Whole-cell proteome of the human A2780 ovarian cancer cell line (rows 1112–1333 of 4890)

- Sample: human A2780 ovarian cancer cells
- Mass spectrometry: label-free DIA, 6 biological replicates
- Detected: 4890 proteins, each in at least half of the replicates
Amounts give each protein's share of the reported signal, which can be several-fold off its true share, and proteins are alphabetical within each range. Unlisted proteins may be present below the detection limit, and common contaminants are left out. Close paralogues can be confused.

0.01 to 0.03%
ACAA2 [P42765]; ACOT13 [Q9NPJ3]; AFG3L2 [Q9Y4W6]; AGK [Q53H12]; AGRN [O00468]; AIMP1 [Q12904]; AK1 [P00568]; ALDH18A1 [P54886]; ALDH1L2 [Q3SY69]; AP2A1 [O95782]; AP2M1 [Q96CW1]; APEH [P13798]; ARL1 [P40616]; ARL8B [Q9NVJ2]; ARPC5L [Q9BPX5]; ATP1B3 [P54709]; ATP6V1A [P38606]; BAZ1B [Q9UIG0]; BPNT2 [Q9NX62]; CEBPZ [Q03701]; CHD3/CHD4 [Q12873]; CHMP5 [Q9NZZ3].
CHMP7 [Q8WUX9]; CIAPIN1 [Q6FI81]; CLUH [O75153]; CNOT10 [Q9H9A5]; CNP [P09543]; COLEC12 [Q5KU26]; COLGALT1 [Q8NBJ5]; COPS2 [P61201]; COPS4 [Q9BT78]; COPS6 [Q7L5N1]; COX7A2 [P14406]; CPSF1 [Q10570]; CRELD2 [Q6UXH1]; CSK [P41240]; CSNK2A1 [P68400]; CTNND1 [O60716]; CTR9 [Q6PD62]; CUL3 [Q13618]; CYC1 [P08574]; DARS2 [Q6PI48]; DBNL [Q9UJU6]; DDI2 [Q5TDH0].
DDX18 [Q9NVP1]; DDX23 [Q9BUQ8]; DDX39B [Q13838]; DENR [O43583]; DHFR [P00374]; DNAAF5 [Q86Y56]; DNAJA3 [Q96EY1]; DNAJB1 [P25685]; DNAJB11 [Q9UBS4]; DNAJC3 [Q13217]; DNMT1 [P26358]; DPM1 [O60762]; DPYSL2 [Q16555]; DYNC1LI1 [Q9Y6G9]; DYNLL1/DYNLL2 [P63167]; ECHS1 [P30084]; ECI2 [O75521]; EIF2A [Q9BY44]; EIF2B1 [Q14232]; EIF4B [P23588]; EIF4G2 [P78344]; EMD [P50402].
EML4 [Q9HC35]; ESYT2 [A0FGR8]; EXOSC9 [Q06265]; FADS2 [O95864]; FAM98B [Q52LJ0]; FBXO22 [Q8NEZ5]; GALNT2 [Q10471]; GAR1 [Q9NY12]; GBP1 [P32455]; GNA13 [Q14344]; GNE [Q9Y223]; GNPNAT1 [Q96EK6]; GPD2 [P43304]; GPS1 [Q13098]; GRB2 [P62993]; GRPEL1 [Q9HAV7]; GRSF1 [Q12849]; GSPT1/GSPT2 [P15170]; GSS [P48637]; GTF3C1 [Q12789]; HADH [Q16836]; HDGFL2 [Q7Z4V5].
HINT2 [Q9BX68]; HIP1R [O75146]; HSPA6 [P17066]; IDH2 [P48735]; IFI35 [P80217]; IFIT1 [P09914]; IFITM3 [Q01628]; IRF3 [Q14653]; ITPA [Q9BY32]; IVD [P26440]; KPNA6 [O60684]; LAMB2 [P55268]; LARS2 [Q15031]; LASP1 [Q14847]; LMNA [P02545]; MAB21L1 [Q13394]; MAIP1 [Q8WWC4]; MOGS [Q13724]; MPST [P25325]; MRPL17 [Q9NRX2]; MSN [P26038]; MTDH [Q86UE4].
MTREX [P42285]; MYCBP [Q99417]; MYDGF [Q969H8]; NAXE [Q8NCW5]; NCKAP1 [Q9Y2A7]; NDUFA10 [O95299]; NDUFC2 [O95298]; NELFE [P18615]; NENF [Q9UMX5]; NHERF1 [O14745]; NIP7 [Q9Y221]; NIT2 [Q9NQR4]; NLE1 [Q9NVX2]; NLN [Q9BYT8]; NQO1 [P15559]; NQO2 [P16083]; NUDT3 [O95989]; NUP205 [Q92621]; PACSIN2 [Q9UNF0]; PCYT1A [P49585]; PDCD10 [Q9BUL8]; PDCL3 [Q9H2J4].
PDLIM7 [Q9NR12]; PFDN6 [O15212]; PLEC [Q15149]; PLOD3 [O60568]; PLPBP [O94903]; PMPCA [Q10713]; PNN [Q9H307]; PNP [P00491]; POLD2 [P49005]; POLDIP2 [Q9Y2S7]; POLDIP3 [Q9BY77]; POLR2B [P30876]; PPIG [Q13427]; PPP1R2 [P41236]; PPP4C [P60510]; PPP5C [P53041]; PPP6R3 [Q5H9R7]; PRPF40A [O75400]; PSMB3 [P49720]; PSMD10 [O75832]; PSMD12 [O00232]; PSMF1 [Q92530].
PTK7 [Q13308]; PTPN23 [Q9H3S7]; PTRHD1 [Q6GMV3]; PUS7 [Q96PZ0]; PWP2 [Q15269]; PYGL [P06737]; RABIF [P47224]; RAE1 [P78406]; RAP2A/RAP2B/RAP2C [P10114]; RBM8A [Q9Y5S9]; RBX1 [P62877]; RFC2 [P35250]; RHOC/RHOA [P08134]; RIDA [P52758]; RPA3 [P35244]; RPL37A [P61513]; RPRD1A [Q96P16]; RRP1B [Q14684]; SACM1L [Q9NTJ5]; SAMM50 [Q9Y512]; SDC2 [P34741]; SDHA [P31040].
SEC23A [Q15436]; SF3B6 [Q9Y3B4]; SLC25A1 [P53007]; SLC7A1 [P30825]; SLC7A5 [Q01650]; SMC2 [O95347]; SMC3 [Q9UQE7]; SMC4 [Q9NTJ3]; SPTAN1 [Q13813]; SPTBN1 [Q01082]; SRI [P30626]; SRP68 [Q9UHB9]; TAOK3 [Q9H2K8]; TARDBP [Q13148]; TBCD [Q9BTW9]; TBRG4 [Q969Z0]; TECR [Q9NZ01]; THOP1 [P52888]; THUMPD3 [Q9BV44]; THY1 [P04216]; TIMM44 [O43615]; TLN1 [Q9Y490].
TPT1 [P13693]; TRA2A [Q13595]; TRIM25 [Q14258]; TRIP13 [Q15645]; TTLL12 [Q14166]; TUBB6 [Q9BUF5]; TXNL1 [O43396]; UBE2L6 [O14933]; UBLCP1 [Q8WVY7]; UBXN1 [Q04323]; UMPS [P11172]; USP7 [Q93009]; USP9X [Q93008]; VASP [P50552]; VBP1 [P61758]; VPS25 [Q9BRG1]; VPS29 [Q9UBQ0]; WDR36 [Q8NI36]; XPOT [O43592]; XRCC1 [P18887]; YAP1 [P46937]; YME1L1 [Q96TA2].
ZC3HAV1 [Q7Z2W4]; ZC3HAV1L [Q96H79].